**CTHT_0037820 – COP9 signalosome complex subunit 6, Chaetomium thermophilum**

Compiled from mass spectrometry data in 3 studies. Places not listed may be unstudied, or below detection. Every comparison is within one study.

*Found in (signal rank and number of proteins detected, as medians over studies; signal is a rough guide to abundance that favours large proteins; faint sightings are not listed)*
mycelium | rank 1200 of 3700 (1 study)
cultured cells | rank 2100 of 5000 (1 study)

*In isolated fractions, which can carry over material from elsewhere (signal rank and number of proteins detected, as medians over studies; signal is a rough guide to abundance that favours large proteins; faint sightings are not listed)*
cultured cells, high-molecular-weight SEC fractions | rank 370 of 3000 (1 study)